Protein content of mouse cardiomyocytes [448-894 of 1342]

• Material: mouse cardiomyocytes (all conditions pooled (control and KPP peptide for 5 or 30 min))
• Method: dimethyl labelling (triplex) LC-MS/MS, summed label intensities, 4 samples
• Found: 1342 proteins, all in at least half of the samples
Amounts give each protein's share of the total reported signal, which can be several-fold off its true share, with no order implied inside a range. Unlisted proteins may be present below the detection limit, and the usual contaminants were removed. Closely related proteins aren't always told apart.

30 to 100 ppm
gene	accession	name
Abcb10	Q9JI39	ATP-binding cassette sub-family B member 10, mitochondrial
Aco1	P28271	Cytoplasmic aconitate hydratase
Acox1	Q9R0H0	Peroxisomal acyl-coenzyme A oxidase 1
Acta1	P68134	Actin, alpha skeletal muscle
Actn1	Q7TPR4	Alpha-actinin-1
Actr1a	P61164	Alpha-centractin
Adsl	P54822	Adenylosuccinate lyase
Adss1	P28650	Adenylosuccinate synthetase isozyme 1
Afg3l2	Q8JZQ2	Mitochondrial inner membrane m-AAA protease component AFG3L2
Agk	Q9ESW4	Acylglycerol kinase, mitochondrial
Ahsa1	Q8BK64	Activator of 90 kDa heat shock protein ATPase homolog 1
Ak4	Q9WUR9	Adenylate kinase 4, mitochondrial
Aldh1b1	Q9CZS1	Aldehyde dehydrogenase X, mitochondrial
Arhgdia	Q99PT1	Rho GDP-dissociation inhibitor 1
Atad3a	Q925I1	ATPase family AAA domain-containing protein 3A
Bcs1l	Q9CZP5	Mitochondrial chaperone BCS1
Bzw2	Q91VK1	eIF5-mimic protein 1
Cacna2d1	O08532	Voltage-dependent calcium channel subunit alpha-2/delta-1
Calr	P14211	Calreticulin
Camk2d	Q6PHZ2	Calcium/calmodulin-dependent protein kinase type II subunit delta
Cand2	Q6ZQ73	Cullin-associated NEDD8-dissociated protein 2
Capzb	P47757	F-actin-capping protein subunit beta
Cat	P24270	Catalase
Cavin4	A2AMM0	Caveolae-associated protein 4
Cct3	P80318	T-complex protein 1 subunit gamma
Cct5	P80316	T-complex protein 1 subunit epsilon
Cdh2/Cdh4	P15116	Cadherin-2
Cfl1	P18760	Cofilin-1
Cpt1a	P97742	Carnitine O-palmitoyltransferase 1, liver isoform
Dglucy	Q8BH86	D-glutamate cyclase, mitochondrial
Dguok	Q9QX60	Deoxyguanosine kinase, mitochondrial
Dnaja2	Q9QYJ0	DnaJ homolog subfamily A member 2
Echdc3	Q9D7J9	Enoyl-CoA hydratase domain-containing protein 3, mitochondrial
Eef1a1	P10126	Elongation factor 1-alpha 1
Eef1b	O70251	Elongation factor 1-beta
Eef1g	Q9D8N0	Elongation factor 1-gamma
Eif4a1	P60843	Eukaryotic initiation factor 4A-I
Esd	Q9R0P3	S-formylglutathione hydrolase
Fahd1	Q8R0F8	Oxaloacetate tautomerase FAHD1, mitochondrial
Fech	P22315	Ferrochelatase, mitochondrial
Fermt2	Q8CIB5	Fermitin family homolog 2
Fitm1	Q91V79	Fat storage-inducing transmembrane protein 1
Fkbp3	Q62446	Peptidyl-prolyl cis-trans isomerase FKBP3
Fkbp4	P30416	Peptidyl-prolyl cis-trans isomerase FKBP4
Fxn	O35943	Frataxin, mitochondrial
Gbe1	Q9D6Y9	1,4-alpha-glucan-branching enzyme
Glod4	Q9CPV4	Glyoxalase domain-containing protein 4
Glrx3	Q9CQM9	Glutaredoxin-3
Gmpr	Q9DCZ1	GMP reductase 1
Gnai2	P08752	Guanine nucleotide-binding protein G(i) subunit alpha-2
Gpd1	P13707	Glycerol-3-phosphate dehydrogenase [NAD(+)], cytoplasmic
Gsta4	P24472	Glutathione S-transferase A4
Gstm2	P15626	Glutathione S-transferase Mu 2
Gstz1	Q9WVL0	Maleylacetoacetate isomerase
Hnrnpa3	Q8BG05	Heterogeneous nuclear ribonucleoprotein A3
Hnrnpab	Q99020	Heterogeneous nuclear ribonucleoprotein A/B
Hnrnpl	Q8R081	Heterogeneous nuclear ribonucleoprotein L
Hsd17b4	P51660	Peroxisomal multifunctional enzyme type 2
Ilk	O55222	Scaffold protein ILK
Irgm1	Q60766	Immunity-related GTPase family M protein 1
Kpnb1	P70168	Importin subunit beta-1
L2hgdh	Q91YP0	L-2-hydroxyglutarate dehydrogenase, mitochondrial
Lgals1	P16045	Galectin-1
Lgsn	Q8CIX8	Lengsin
Lman1	Q9D0F3	Protein ERGIC-53
Lypla1	P97823	Acyl-protein thioesterase 1
Maob	Q8BW75	Amine oxidase [flavin-containing] B
Me1	P06801	NADP-dependent malic enzyme
Mecr	Q9DCS3	Enoyl-[acyl-carrier-protein] reductase, mitochondrial
Mfn1	Q811U4	Mitofusin-1
Mgll	O35678	Monoglyceride lipase
Mrpl10	Q3TBW2	Large ribosomal subunit protein uL10m
Mrpl12	Q9DB15	Large ribosomal subunit protein bL12m
Mrpl23	O35972	Large ribosomal subunit protein uL23m
Mtch1	Q791T5	Mitochondrial carrier homolog 1
Mvp	Q9EQK5	Major vault protein
Mybbp1a	Q7TPV4	Myb-binding protein 1A
Myh14	Q6URW6	Myosin-14
Myh8	P13542	Myosin-8
Myl6	Q60605	Myosin light polypeptide 6
Naca	P70670	Nascent polypeptide-associated complex subunit alpha, muscle-specific form
Nap1l4	Q78ZA7	Nucleosome assembly protein 1-like 4
Naxe	Q8K4Z3	NAD(P)H-hydrate epimerase
Npepps	Q11011	Puromycin-sensitive aminopeptidase
Nt5c3a	Q9D020	Cytosolic 5'-nucleotidase 3A
Nudt7	Q99P30	Peroxisomal coenzyme A diphosphatase NUDT7
Ociad1	Q9CRD0	OCIA domain-containing protein 1
Palld	Q9ET54	Palladin
Pam16	Q9CQV1	Mitochondrial import inner membrane translocase subunit TIM16
Pc	Q05920	Pyruvate carboxylase, mitochondrial
Pcbp1	P60335	Poly(rC)-binding protein 1
Pdia6	Q922R8	Protein disulfide-isomerase A6
Pgm5	Q8BZF8	Phosphoglucomutase-like protein 5
Pitrm1	Q8K411	Presequence protease, mitochondrial
Plpbp	Q9Z2Y8	Pyridoxal phosphate homeostasis protein
Pmpca	Q9DC61	Mitochondrial-processing peptidase subunit alpha
Ppp1cc	P63087	Serine/threonine-protein phosphatase PP1-gamma catalytic subunit
Psma2	P49722	Proteasome subunit alpha type-2
Psma7/Psma8	Q9Z2U0	Proteasome subunit alpha type-7
Psmb2	Q9R1P3	Proteasome subunit beta type-2
Psmc6	P62334	26S proteasome regulatory subunit 10B
Psmd2	Q8VDM4	26S proteasome non-ATPase regulatory subunit 2
Psmd7	P26516	26S proteasome non-ATPase regulatory subunit 7
Psme1	P97371	Proteasome activator complex subunit 1
Psme2	P97372	Proteasome activator complex subunit 2
Ptgr2	Q8VDQ1	Prostaglandin reductase 2
Ptgr3	Q8BGC4	Prostaglandin reductase-3
Rab10	P61027	Ras-related protein Rab-10
Rab11b/Rab11a	P46638	Ras-related protein Rab-11B
Rab1b	Q9D1G1	Ras-related protein Rab-1B
Rap1b/Rap1a	Q99JI6	Ras-related protein Rap-1b
Rpl12	P35979	Large ribosomal subunit protein uL11
Rpl14	Q9CR57	Large ribosomal subunit protein eL14
Rpl17	Q9CPR4	Large ribosomal subunit protein uL22
Rpl18	P35980	Large ribosomal subunit protein eL18
Rpl24	Q8BP67	Large ribosomal subunit protein eL24
Rpl27	P61358	Large ribosomal subunit protein eL27
Rpl38	Q9JJI8	Large ribosomal subunit protein eL38
Rpl7	P14148	Large ribosomal subunit protein uL30
Rpl7a	P12970	Large ribosomal subunit protein eL8
Rplp0	P14869	Large ribosomal subunit protein uL10
Rps10	P63325	Small ribosomal subunit protein eS10
Rps15	P62843	Small ribosomal subunit protein uS19
Rps17	P63276	Small ribosomal subunit protein eS17
Rps18	P62270	Small ribosomal subunit protein uS13
Rps8	P62242	Small ribosomal subunit protein eS8
Rps9	Q6ZWN5	Small ribosomal subunit protein uS4
Sccpdh	Q8R127	Saccharopine dehydrogenase-like oxidoreductase
Scp2	P32020	Sterol carrier protein 2
Serbp1	Q9CY58	SERPINE1 mRNA-binding protein 1
Sgca	P82350	Alpha-sarcoglycan
Sgcb	P82349	Beta-sarcoglycan
Sh3bgr	Q9WUZ7	SH3 domain-binding glutamic acid-rich protein
Shmt2	Q9CZN7	Serine hydroxymethyltransferase, mitochondrial
Sirt5	Q8K2C6	NAD-dependent protein deacylase sirtuin-5, mitochondrial
Slc16a1	P53986	Monocarboxylate transporter 1
Slc27a1	Q60714	Long-chain fatty acid transport protein 1
Slc8a1	P70414	Sodium/calcium exchanger 1
Slirp	Q9D8T7	SRA stem-loop-interacting RNA-binding protein, mitochondrial
Smpx	Q9DC77	Small muscular protein
Snta1	Q61234	Alpha-1-syntrophin
Spryd4	Q91WK1	SPRY domain-containing protein 4
Stip1	Q60864	Stress-induced-phosphoprotein 1
Taco1	Q8K0Z7	Translational activator of cytochrome c oxidase 1
Taldo1	Q93092	Transaldolase
Tbrg4	Q91YM4	FAST kinase domain-containing protein 4
Tcap	O70548	Telethonin
Tecrl	Q8BFZ1	Trans-2,3-enoyl-CoA reductase-like
Timm13	P62075	Mitochondrial import inner membrane translocase subunit Tim13
Timm50	Q9D880	Mitochondrial import inner membrane translocase subunit TIM50
Timm8a1	Q9WVA2	Mitochondrial import inner membrane translocase subunit Tim8 A
Tln1	P26039	Talin-1
Tln2	Q71LX4	Talin-2
Tmem11	Q8BK08	Transmembrane protein 11, mitochondrial
Tmem143	Q8VD26	Transmembrane protein 143
Tuba8	Q9JJZ2	Tubulin alpha-8 chain
Tubb5	P99024	Tubulin beta-5 chain
Txn	P10639	Thioredoxin
Txnrd2	Q9JLT4	Thioredoxin reductase 2, mitochondrial
Unc45b	Q8CGY6	Protein unc-45 homolog B
Ywhab	Q9CQV8	14-3-3 protein beta/alpha
Ywhah	P68510	14-3-3 protein eta

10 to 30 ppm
symbol	protein id	protein
Abcb1b	P06795	ATP-dependent translocase ABCB1
Abcb7	Q61102	Iron-sulfur clusters transporter ABCB7, mitochondrial
Abcc9	P70170	ATP-binding cassette sub-family C member 9
Abhd16a	Q9Z1Q2	Phosphatidylserine lipase ABHD16A
Acad8	Q9D7B6	Isobutyryl-CoA dehydrogenase, mitochondrial
Acot7	Q91V12	Cytosolic acyl coenzyme A thioester hydrolase
Actr3	Q99JY9	Actin-related protein 3
Acyp2	P56375	Acylphosphatase-2
Adck1	Q9D0L4	AarF domain-containing protein kinase 1
Adh5	P28474	Alcohol dehydrogenase class-3
Adk	P55264	Adenosine kinase
Alad	P10518	Delta-aminolevulinic acid dehydratase
Ank2	Q8C8R3	Ankyrin-2
Anp32a/Anp32c	O35381	Acidic leucine-rich nuclear phosphoprotein 32 family member A
Ap2m1	P84091	AP-2 complex subunit mu
Apip	Q9WVQ5	Methylthioribulose-1-phosphate dehydratase
Arl1	P61211	ADP-ribosylation factor-like protein 1
Asph	Q8BSY0	Aspartyl/asparaginyl beta-hydroxylase
Atp1a2/Atp1a3	Q6PIE5	Sodium/potassium-transporting ATPase subunit alpha-2
Atpaf1	Q811I0	ATP synthase mitochondrial F1 complex assembly factor 1
Banf1	O54962	Barrier-to-autointegration factor
Bckdk	O55028	Branched-chain alpha-ketoacid dehydrogenase kinase
Btf3	Q64152	Transcription factor BTF3
Cap2	Q9CYT6	Adenylyl cyclase-associated protein 2
Cars2	Q8BYM8	Probable cysteine--tRNA ligase, mitochondrial
Cast	P51125	Calpastatin
Cbr1	P48758	Carbonyl reductase [NADPH] 1
Ccdc90b	Q8C3X2	Coiled-coil domain-containing protein 90B, mitochondrial
Cct2	P80314	T-complex protein 1 subunit beta
Cct4	P80315	T-complex protein 1 subunit delta
Cct6a	P80317	T-complex protein 1 subunit zeta
Cct8	P42932	T-complex protein 1 subunit theta
Cdc42	P60766	Cell division control protein 42 homolog
Clic4	Q9QYB1	Chloride intracellular channel protein 4
Clpp	O88696	ATP-dependent Clp protease proteolytic subunit, mitochondrial
Cluh	Q5SW19	Clustered mitochondria protein homolog
Cmbl	Q8R1G2	Carboxymethylenebutenolidase homolog
Cntln	A2AM05	Centlein
Col6a1	Q04857	Collagen alpha-1(VI) chain
Col6a2	Q02788	Collagen alpha-2(VI) chain
Comt	O88587	Catechol O-methyltransferase
Cops2	P61202	COP9 signalosome complex subunit 2
Cops3	O88543	COP9 signalosome complex subunit 3
Cox20	Q9D7J4	Cytochrome c oxidase assembly protein COX20, mitochondrial
Cox7b	P56393	Cytochrome c oxidase subunit 7B, mitochondrial
Cpox	P36552	Oxygen-dependent coproporphyrinogen-III oxidase, mitochondrial
Ctnna3	Q65CL1	Catenin alpha-3
Ctsb	P10605	Cathepsin B
Cyb5r1	Q9DB73	NADH-cytochrome b5 reductase 1
Cyb5r3	Q9DCN2	NADH-cytochrome b5 reductase 3
Dag1	Q62165	Dystroglycan 1
Dap3	Q9ER88	Small ribosomal subunit protein mS29
Dars1	Q922B2	Aspartate--tRNA ligase, cytoplasmic
Dctn1	O08788	Dynactin subunit 1
Ddb1	Q3U1J4	DNA damage-binding protein 1
Ddx39b/Ddx39a	Q9Z1N5	Spliceosome RNA helicase Ddx39b
Ddx3x/D1Pas1	Q62167	ATP-dependent RNA helicase DDX3X
Dhrs7c	Q8CHS7	Dehydrogenase/reductase SDR family member 7C
Dnpep	Q9Z2W0	Aspartyl aminopeptidase
Dpysl2	O08553	Dihydropyrimidinase-related protein 2
Dstn	Q9R0P5	Destrin
Dtna	Q9D2N4	Dystrobrevin alpha
Dynll2	Q9D0M5	Dynein light chain 2, cytoplasmic
Dynlrb1	P62627	Dynein light chain roadblock-type 1
Dysf	Q9ESD7	Dysferlin
Ears2	Q9CXJ1	Nondiscriminating glutamyl-tRNA synthetase EARS2, mitochondrial
Eef1d	P57776	Elongation factor 1-delta
Eif1	P48024	Eukaryotic translation initiation factor 1
Eif3f	Q9DCH4	Eukaryotic translation initiation factor 3 subunit F
Eif4h	Q9WUK2	Eukaryotic translation initiation factor 4H
Eprs1	Q8CGC7	Bifunctional glutamate/proline--tRNA ligase
Ethe1	Q9DCM0	Persulfide dioxygenase ETHE1, mitochondrial
Fam210a	Q8BGY7	Protein FAM210A
Fau	P62862	Ubiquitin-like FUBI-ribosomal protein eS30 fusion protein
Fbp2	P70695	Fructose-1,6-bisphosphatase isozyme 2
Flot1	O08917	Flotillin-1
Flot2	Q60634	Flotillin-2
Fundc2	Q9D6K8	FUN14 domain-containing protein 2
Gars1	Q9CZD3	Glycine--tRNA ligase
Gfm2	Q8R2Q4	Ribosome-releasing factor 2, mitochondrial
Gja1	P23242	Gap junction alpha-1 protein
Glrx5	Q80Y14	Glutaredoxin-related protein 5, mitochondrial
Gnb2/Gnb4	P62880	Guanine nucleotide-binding protein G(I)/G(S)/G(T) subunit beta-2
Gpd2	Q64521	Glycerol-3-phosphate dehydrogenase, mitochondrial
Grsf1	Q8C5Q4	G-rich sequence factor 1
Gstm7	Q80W21	Glutathione S-transferase Mu 7
Gyg1	Q9R062	Glycogenin-1
Gys1	Q9Z1E4	Glycogen [starch] synthase, muscle
H1-3	P43277	Histone H1.3
H1-4	P43274	Histone H1.4
H1-5	P43276	Histone H1.5
H2az2/H2az1	Q3THW5	Histone H2A.V
Hdhd5	Q91WM2	Haloacid dehalogenase-like hydrolase domain-containing 5
Hmgb1	P63158	High mobility group protein B1
Hnrnpc	Q9Z204	Heterogeneous nuclear ribonucleoproteins C1/C2
Hnrnpd	Q60668	Heterogeneous nuclear ribonucleoprotein D0
Hnrnph1/Hnrnph2	O35737	Heterogeneous nuclear ribonucleoprotein H
Hsp90aa1	P07901	Heat shock protein HSP 90-alpha
Hspb2	Q99PR8	Heat shock protein beta-2
Hspb8	Q9JK92	Heat shock protein beta-8
Igbp1	Q61249	Immunoglobulin-binding protein 1
Iigp1	Q9QZ85	Interferon-inducible GTPase 1
Ipo5	Q8BKC5	Importin-5
Isca2	Q9DCB8	Iron-sulfur cluster assembly 2 homolog, mitochondrial
Itgb1	P09055	Integrin beta-1
Jph2	Q9ET78	Junctophilin-2
Kif5b	Q61768	Kinesin-1 heavy chain
Klhl41	A2AUC9	Kelch-like protein 41
Kyat3	Q71RI9	Kynurenine--oxoglutarate transaminase 3
Lamtor3	O88653	Ragulator complex protein LAMTOR3
Lmnb1	P14733	Lamin-B1
Lmod2	Q3UHZ5	Leiomodin-2
Lnpep	Q8C129	Leucyl-cystinyl aminopeptidase
Macroh2a1	Q9QZQ8	Core histone macro-H2A.1
Map4	P27546	Microtubule-associated protein 4
Mapt	P10637	Microtubule-associated protein tau
Mdp1	Q9D967	Magnesium-dependent phosphatase 1
Mpv17	P19258	Mitochondrial inner membrane protein Mpv17
Mrpl1	Q99N96	Large ribosomal subunit protein uL1m
Mrpl13	Q9D1P0	Large ribosomal subunit protein uL13m
Mrpl15	Q9CPR5	Large ribosomal subunit protein uL15m
Mrpl4	Q9DCU6	Large ribosomal subunit protein uL4m
Mrpl40	Q9Z2Q5	Large ribosomal subunit protein mL40
Mrpl44	Q9CY73	Large ribosomal subunit protein mL44
Mrps31	Q61733	Small ribosomal subunit protein mS31
Mrps9	Q9D7N3	Small ribosomal subunit protein uS9m
Msi2	Q920Q6	RNA-binding protein Musashi homolog 2
Msra	Q9D6Y7	Mitochondrial peptide methionine sulfoxide reductase
Mt-Cyb	P00158	Cytochrome b
Mtatp6	P00848	ATP synthase F(0) complex subunit a
Mterf2	Q8BKY8	Transcription termination factor 2, mitochondrial
Myl4	P09541	Myosin light chain 4
Mylk3	Q3UIZ8	Myosin light chain kinase 3
Myo1c	Q9WTI7	Unconventional myosin-Ic
Ncl	P09405	Nucleolin
Ndufaf3	Q9JKL4	NADH dehydrogenase [ubiquinone] 1 alpha subcomplex assembly factor 3
Ndufaf4	Q9D1H6	NADH dehydrogenase [ubiquinone] 1 alpha subcomplex assembly factor 4
Ndufb2	Q9CPU2	NADH dehydrogenase [ubiquinone] 1 beta subcomplex subunit 2, mitochondrial
Nfs1	Q9Z1J3	Cysteine desulfurase
Nfu1	Q9QZ23	NFU1 iron-sulfur cluster scaffold homolog, mitochondrial
Nit2	Q9JHW2	Omega-amidase NIT2
Nlrx1	Q3TL44	NLR family member X1
Nmnat3	Q99JR6	Nicotinamide/nicotinic acid mononucleotide adenylyltransferase 3
Nt5dc3	Q3UHB1	5'-nucleotidase domain-containing protein 3
Nutf2	P61971	Nuclear transport factor 2
Ola1	Q9CZ30	Obg-like ATPase 1
Opa3	Q505D7	Optic atrophy 3 protein homolog
Otub1	Q7TQI3	Ubiquitin thioesterase OTUB1
Oxnad1	Q8VE38	Oxidoreductase NAD-binding domain-containing protein 1
Oxsr1	Q6P9R2	Serine/threonine-protein kinase OSR1
Pabpc1	P29341	Polyadenylate-binding protein 1
Pacsin2	Q9WVE8	Protein kinase C and casein kinase substrate in neurons protein 2
Paics	Q9DCL9	Bifunctional phosphoribosylaminoimidazole carboxylase/phosphoribosylaminoimidazole succinocarboxamide synthetase
Pcbp2	Q61990	Poly(rC)-binding protein 2
Pcmt1	P23506	Protein-L-isoaspartate(D-aspartate) O-methyltransferase
Pdp1	Q3UV70	[Pyruvate dehydrogenase [acetyl-transferring]]-phosphatase 1, mitochondrial
Perm1	Q149B8	PGC-1 and ERR-induced regulator in muscle protein 1
Pfkl	P12382	ATP-dependent 6-phosphofructokinase, liver type
Pfkp	Q9WUA3	ATP-dependent 6-phosphofructokinase, platelet type
Pgd	Q9DCD0	6-phosphogluconate dehydrogenase, decarboxylating
Phpt1	Q9DAK9	14 kDa phosphohistidine phosphatase
Plin4	O88492	Perilipin-4
Plin5	Q8BVZ1	Perilipin-5
Pmpcb	Q9CXT8	Mitochondrial-processing peptidase subunit beta
Pnpt1	Q8K1R3	Polyribonucleotide nucleotidyltransferase 1, mitochondrial
Popdc1	Q9ES83	Popeye domain-containing protein 1
Popdc2	Q9ES82	Popeye domain-containing protein 2
Ppa1	Q9D819	Inorganic pyrophosphatase
Ppib	P24369	Peptidyl-prolyl cis-trans isomerase B
Ppp2ca/Ppp2cb	P63330	Serine/threonine-protein phosphatase 2A catalytic subunit alpha isoform
Ppp2r2a	Q6P1F6	Serine/threonine-protein phosphatase 2A 55 kDa regulatory subunit B alpha isoform
Prep	Q9QUR6	Prolyl endopeptidase
Prkaca	P05132	cAMP-dependent protein kinase catalytic subunit alpha
Prkar1a	Q9DBC7	cAMP-dependent protein kinase type I-alpha regulatory subunit
Prps1	Q9D7G0	Ribose-phosphate pyrophosphokinase 1
Prxl2b	Q9DB60	Prostamide/prostaglandin F synthase
Psma1	Q9R1P4	Proteasome subunit alpha type-1
Psma3	O70435	Proteasome subunit alpha type-3
Psma5	Q9Z2U1	Proteasome subunit alpha type-5
Psma6	Q9QUM9	Proteasome subunit alpha type-6
Psmb7	P70195	Proteasome subunit beta type-7
Psmc1	P62192	26S proteasome regulatory subunit 4
Psmc3	O88685	26S proteasome regulatory subunit 6A
Psmc4	P54775	26S proteasome regulatory subunit 6B
Psmc5	P62196	26S proteasome regulatory subunit 8
Psmd1	Q3TXS7	26S proteasome non-ATPase regulatory subunit 1
Psmd11	Q8BG32	26S proteasome non-ATPase regulatory subunit 11
Psmd12	Q9D8W5	26S proteasome non-ATPase regulatory subunit 12
Psmd3	P14685	26S proteasome non-ATPase regulatory subunit 3
Ptcd3	Q14C51	Small ribosomal subunit protein mS39
Ptrh2	Q8R2Y8	Peptidyl-tRNA hydrolase 2, mitochondrial
Pxmp2	P42925	Peroxisomal membrane protein 2
Q8VE95	Q8VE95	UPF0598 protein C8orf82 homolog
Rab14	Q91V41	Ras-related protein Rab-14
Rab5b/Rab5c	P61021	Ras-related protein Rab-5B
Rab6a/Rab6b	P35279	Ras-related protein Rab-6A
Rab7a	P51150	Ras-related protein Rab-7a
Rack1	P68040	Small ribosomal subunit protein RACK1
Rars1	Q9D0I9	Arginine--tRNA ligase, cytoplasmic
Rbpms	Q9WVB0	RNA-binding protein with multiple splicing
Rdx	P26043	Radixin
Reep5	Q60870	Receptor expression-enhancing protein 5
Rhoa	Q9QUI0	Transforming protein RhoA
Rpl10a	P53026	Large ribosomal subunit protein uL1
Rpl13	P47963	Large ribosomal subunit protein eL13
Rpl15	Q9CZM2	Large ribosomal subunit protein eL15
Rpl18a	P62717	Large ribosomal subunit protein eL20
Rpl23	P62830	Large ribosomal subunit protein uL14
Rpl23a	P62751	Large ribosomal subunit protein uL23
Rpl27a	P14115	Large ribosomal subunit protein uL15
Rpl3	P27659	Large ribosomal subunit protein uL3
Rpl5	P47962	Large ribosomal subunit protein uL18
Rpl9	P51410	Large ribosomal subunit protein uL6
Rpn1	Q91YQ5	Dolichyl-diphosphooligosaccharide--protein glycosyltransferase subunit 1
Rpn2	Q9DBG6	Dolichyl-diphosphooligosaccharide--protein glycosyltransferase subunit 2
Rps11	P62281	Small ribosomal subunit protein uS17
Rps12	P63323	Small ribosomal subunit protein eS12
Rps15a	P62245	Small ribosomal subunit protein uS8
Rps16	P14131	Small ribosomal subunit protein uS9
Rps19	Q9CZX8	Small ribosomal subunit protein eS19
Rps20	P60867	Small ribosomal subunit protein uS10
Rps23	P62267	Small ribosomal subunit protein uS12
Rps25	P62852	Small ribosomal subunit protein eS25
Rps26	P62855	Small ribosomal subunit protein eS26
Rps28	P62858	Small ribosomal subunit protein eS28
Rras2	P62071	Ras-related protein R-Ras2
Rsu1	Q01730	Ras suppressor protein 1
Rtcb	Q99LF4	RNA-splicing ligase RtcB homolog
Sacm1l	Q9EP69	Phosphatidylinositol-3-phosphatase SAC1
Sdhd	Q9CXV1	Succinate dehydrogenase [ubiquinone] cytochrome b small subunit, mitochondrial
Sec23a	Q01405	Protein transport protein Sec23A
Septin2	P42208	Septin-2
Serpinb6	Q60854	Serpin B6
Sfpq	Q8VIJ6	Splicing factor, proline- and glutamine-rich
Sgcd	P82347	Delta-sarcoglycan
Slc12a7	Q9WVL3	Solute carrier family 12 member 7
Slc25a22/Slc25a18	Q9D6M3	Mitochondrial glutamate carrier 1
Slc25a42	Q8R0Y8	Mitochondrial coenzyme A transporter SLC25A42
Slmap	Q3URD3	Sarcolemmal membrane-associated protein
Speg	Q62407	Striated muscle-specific serine/threonine-protein kinase
Sqor	Q9R112	Sulfide:quinone oxidoreductase, mitochondrial
Stat1	P42225	Signal transducer and activator of transcription 1
Synpo2	Q91YE8	Synaptopodin-2
Synpo2l	Q8BWB1	Synaptopodin 2-like protein
Tcp1	P11983	T-complex protein 1 subunit alpha
Tecr	Q9CY27	Very-long-chain enoyl-CoA reductase
Tfrc	Q62351	Transferrin receptor protein 1
Timm9	Q9WV98	Mitochondrial import inner membrane translocase subunit Tim9
Tmed10	Q9D1D4	Transmembrane emp24 domain-containing protein 10
Tmem126a	Q9D8Y1	Transmembrane protein 126A
Tmpo	Q61029	Lamina-associated polypeptide 2, isoforms beta/delta/epsilon/gamma
Tmx2	Q9D710	Thioredoxin-related transmembrane protein 2
Tmx4	Q8C0L0	Thioredoxin-related transmembrane protein 4
Tom1	O88746	Target of Myb1 membrane trafficking protein
Tom1l2	Q5SRX1	TOM1-like protein 2
Tomm22	Q9CPQ3	Mitochondrial import receptor subunit TOM22 homolog
Tomm40	Q9QYA2	Mitochondrial import receptor subunit TOM40 homolog
Tpm4	Q6IRU2	Tropomyosin alpha-4 chain
Tpp1	O89023	Tripeptidyl-peptidase 1
Tst	P52196	Thiosulfate sulfurtransferase
Tubb6	Q922F4	Tubulin beta-6 chain
Txlnb	Q8VBT1	Beta-taxilin
Txnl1	Q8CDN6	Thioredoxin-like protein 1
Txnrd1	Q9JMH6	Thioredoxin reductase 1, cytoplasmic
Uchl3	Q9JKB1	Ubiquitin carboxyl-terminal hydrolase isozyme L3
Ucp3/Ucp2	P56501	Putative mitochondrial transporter UCP3
Uqcc1	Q9CWU6	Ubiquinol-cytochrome c reductase complex assembly factor 1
Usp5	P56399	Ubiquitin carboxyl-terminal hydrolase 5
Vapa	Q9WV55	Vesicle-associated membrane protein-associated protein A
Vps35	Q9EQH3	Vacuolar protein sorting-associated protein 35
Wars1	P32921	Tryptophan--tRNA ligase, cytoplasmic
Zyg11b	Q3UFS0	Protein zyg-11 homolog B

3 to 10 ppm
gene	accession	name
Acsf3	Q3URE1	Malonate--CoA ligase ACSF3, mitochondrial
Atp5if1	O35143	ATPase inhibitor, mitochondrial
Capns1	O88456	Calpain small subunit 1
Cox7a2l	Q61387	Cytochrome c oxidase subunit 7A2-like, mitochondrial
Dcakd	Q8BHC4	Dephospho-CoA kinase domain-containing protein
Gimap4	Q99JY3	GTPase IMAP family member 4
Mapre2	Q8R001	Microtubule-associated protein RP/EB family member 2
Pdcd5	P56812	Programmed cell death protein 5
Poldip2	Q91VA6	Polymerase delta-interacting protein 2
Rab2a/Rab2b	P53994	Ras-related protein Rab-2A
Rhot2	Q8JZN7	Mitochondrial Rho GTPase 2
Tefm	Q5SSK3	Transcription elongation factor, mitochondrial
Xirp1	O70373	Xin actin-binding repeat-containing protein 1